Dmel\CG11790 (GH08893p) in Drosophila melanogaster

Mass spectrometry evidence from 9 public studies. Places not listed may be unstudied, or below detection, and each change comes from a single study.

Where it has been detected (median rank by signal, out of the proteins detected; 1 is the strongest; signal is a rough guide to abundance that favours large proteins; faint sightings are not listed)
male accessory gland | #780 of 1500 (1 study)
S2R+ cells | #1600 of 4200 (1 study)
flight muscle | #1400 of 2200 (1 study)
head | #2200 of 5300 (3 studies, 1800 to 2400)
testis | #2300 of 5700 (1 study)

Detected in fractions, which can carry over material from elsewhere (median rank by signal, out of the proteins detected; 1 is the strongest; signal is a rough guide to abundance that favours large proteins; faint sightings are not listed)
L2-4 cells, membranes | #460 of 3900 (1 study)
L2-4 cells, final pellet | #640 of 3300 (1 study)
L2-4 cells, soluble nuclear extract | #750 of 3800 (1 study)
L2-4 cells, chromatin | #940 of 3400 (1 study)

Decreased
POLγ exonuclease-deficient mtDNA mutator vs tamas wild-type control, in fat body of third instar Drosophila melanogaster larvae: 1.6× (n=4)